Title: Arabidopsis thaliana COX15, Heme A synthase COX15 [Q9FKT8]

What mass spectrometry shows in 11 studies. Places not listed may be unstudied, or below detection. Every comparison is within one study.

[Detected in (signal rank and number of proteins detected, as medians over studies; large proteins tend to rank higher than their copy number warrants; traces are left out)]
root  #2900 of 7100 (4 studies, 1400 to 4000)
whole plant  #3800 of 10000 (1 study)
cell suspension culture  #2600 of 4800 (1 study)
seed  #4900 of 7800 (1 study)

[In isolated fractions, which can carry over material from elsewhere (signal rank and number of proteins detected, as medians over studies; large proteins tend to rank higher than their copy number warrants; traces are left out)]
root, plasma membrane  #1000 of 4800 (1 study)

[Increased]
8-day-old dark-grown seedlings of Arabidopsis thaliana | lon1-1 mutant vs wild type Col-0 | 2.6x (n=3)
Arabidopsis thaliana Col-0 plants | nitrogen starvation vs control with nitrogen | 2.1x (n=4)

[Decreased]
leaves of 28-day-old Arabidopsis thaliana plants | pNHP1 line vs wild type | 1.5x (n=3)
leaves of 28-day-old Arabidopsis thaliana plants | pNHP2 line vs wild type | 1.6x (n=3)
roots of 11-day-old Arabidopsis thaliana seedlings | 10 mM KNO3 vs 1 mM KNO3, in anac mutant | 1.6x (n=3)